**Proteome of cattle tibia bone, fresh and soft-macerated samples combined**

Powder from the tibiae of cattle was analysed, combining untreated bones with bones that had been soft-macerated by soaking in warm or hot detergent solution, a method used to clean skeletons for museum and osteological collections. The samples were demineralised in formic acid, and the proteins left in the acid-insoluble fraction were extracted with guanidine hydrochloride and digested with trypsin before mass spectrometry.

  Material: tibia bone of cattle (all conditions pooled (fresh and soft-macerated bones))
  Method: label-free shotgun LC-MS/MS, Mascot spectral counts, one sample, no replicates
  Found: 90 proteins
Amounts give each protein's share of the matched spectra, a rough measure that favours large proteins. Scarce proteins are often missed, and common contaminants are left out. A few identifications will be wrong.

rank	gene	protein_name	share (%)
1	COL1A1	Collagen alpha-1(I) chain	16
2	COL1A2	Collagen alpha-2(I) chain	11
3	ALB	Albumin	4
4	F2	Prothrombin	3.9
5	BGN	Biglycan	3.7
6	DCN	Decorin	3.3
7	SPARC	SPARC	3
8	SERPINF1	Pigment epithelium-derived factor	2.4
9	VIM	Vimentin	2.3
10	HBB	Hemoglobin subunit beta	2.3
11	C9	Complement component C9	2.3
12	NUCB1	Nucleobindin-1	2.1
13	AHSG	Alpha-2-HS-glycoprotein	2
14	APOA1	Apolipoprotein A-I	1.9
15	C3	Complement C3	1.6
16	THBS1	Thrombospondin-1	1.6
17	TF	Serotransferrin	1.3
18	OLFML3	Olfactomedin-like protein 3	1.3
19	LUM	Lumican	1.2
20	HBA	Hemoglobin subunit alpha	1.1
21	GSN	Gelsolin	1.1
22	TPI1	Triosephosphate isomerase	1
23	MGP	Matrix Gla protein	1
24	OGN	Mimecan	1
25	ASPN	Asporin	1
26	GC	Vitamin D-binding protein	0.87
27	F10	Coagulation factor X	0.87
28	P62803	Histone H4	0.87
29	OMD	Osteomodulin	0.82
30	APOA2	Apolipoprotein A-II	0.78
31	ACTB	Actin, cytoplasmic 1	0.78
32	FMOD	Fibromodulin	0.74
33	PRELP	Prolargin	0.69
34	HTRA1	Serine protease HTRA1	0.69
35	PPIA	Peptidyl-prolyl cis-trans isomerase A	0.61
36	SPP2	Secreted phosphoprotein 24	0.61
37	F9	Coagulation factor IX	0.56
38	IBSP	Integrin-binding sialoprotein	0.56
39	AK1	Adenylate kinase isoenzyme 1	0.56
40	COL11A2	Collagen alpha-2(XI) chain	0.56
41	FGA	Fibrinogen alpha chain	0.52
42	ANXA2	Annexin A2	0.52
43	P68432	Histone H3.1	0.52
44	SERPINH1	Serpin H1	0.48
45	CLEC3B	Tetranectin	0.48
46	MMP2	72 kDa type IV collagenase	0.43
47	CDH2	Cadherin-2	0.43
48	SERPINA3-1	Serpin A3-1	0.43
49	FABP3	Fatty acid-binding protein, heart	0.39
50	CFL1	Cofilin-1	0.39
51	CLU	Clusterin	0.39
52	TPM1	Tropomyosin alpha-1 chain	0.39
53	LOX	Protein-lysine 6-oxidase	0.39
54	ENO1	Alpha-enolase	0.39
55	P4HB	Protein disulfide-isomerase	0.35
56	FABP4	Fatty acid-binding protein, adipocyte	0.35
57	PGK1	Phosphoglycerate kinase 1	0.35
58	PROC	Vitamin K-dependent protein C	0.35
59	TTR	Transthyretin	0.35
60	CFB	Complement factor B	0.35
61	CKM	Creatine kinase M-type	0.35
62	A2M	Alpha-2-macroglobulin	0.3
63	RNASE4	Ribonuclease 4	0.3
64	H1-2	Histone H1.2	0.3
65	TNNT1	Troponin T, slow skeletal muscle	0.3
66	PGAM2	Phosphoglycerate mutase 2	0.3
67	PDIA3	Protein disulfide-isomerase A3	0.3
68	HSPB1	Heat shock protein beta-1	0.3
69	PROS1	Vitamin K-dependent protein S	0.26
70	HSPA8	Heat shock cognate 71 kDa protein	0.26
71	FGL2	Fibroleukin	0.26
72	CST3	Cystatin-C	0.26
73	CHAD	Chondroadherin	0.26
74	FGB	Fibrinogen beta chain	0.26
75	CA3	Carbonic anhydrase 3	0.26
76	TGFBI	Transforming growth factor-beta-induced protein ig-h3	0.22
77	CALM	Calmodulin	0.22
78	MIF	Macrophage migration inhibitory factor	0.22
79	MYL1	Myosin light chain 1/3, skeletal muscle isoform	0.22
80	SOD1	Superoxide dismutase [Cu-Zn]	0.22
81	TUBB5	Tubulin beta-5 chain	0.22
82	GAPDH	Glyceraldehyde-3-phosphate dehydrogenase	0.17
83	THBS2	Thrombospondin-2	0.17
84	LDHB	L-lactate dehydrogenase B chain	0.17
85	ANG1	Angiogenin-1	0.17
86	FN1	Fibronectin	0.17
87	C6	Complement component C6	0.17
88	APOC3	Apolipoprotein C-III	0.17
89	ATP5F1B	ATP synthase F(1) complex catalytic subunit beta, mitochondrial	0.13
90	P31098	Osteopontin-K	0.13

Type I collagen chains lead the list. Alongside them are small leucine-rich proteoglycans (biglycan, decorin, lumican, mimecan, asporin, osteomodulin, fibromodulin, prolargin) and non-collagenous bone proteins such as SPARC, integrin-binding sialoprotein and matrix Gla protein. Many plasma proteins are also prominent, including albumin, prothrombin and other vitamin K-dependent clotting factors, alpha-2-HS-glycoprotein and haemoglobin. These reflect blood and marrow in the bone and proteins bound to the mineral. Values are each protein's share of the spectra, not amounts. Because fresh and macerated bones are combined, the list does not show what an untreated bone alone contains.